# PPIH – Peptidyl-prolyl cis-trans isomerase, Macaca fascicularis

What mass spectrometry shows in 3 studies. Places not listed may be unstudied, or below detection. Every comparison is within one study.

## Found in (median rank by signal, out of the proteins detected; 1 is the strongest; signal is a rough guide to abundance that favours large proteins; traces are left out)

liver | no. 2000 of 4300 (1 study)
spinal cord | no. 3400 of 5200 (1 study)

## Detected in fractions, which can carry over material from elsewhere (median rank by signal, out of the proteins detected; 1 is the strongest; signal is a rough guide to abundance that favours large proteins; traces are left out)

cerebral cortex, synaptosomes | no. 1600 of 7900 (1 study)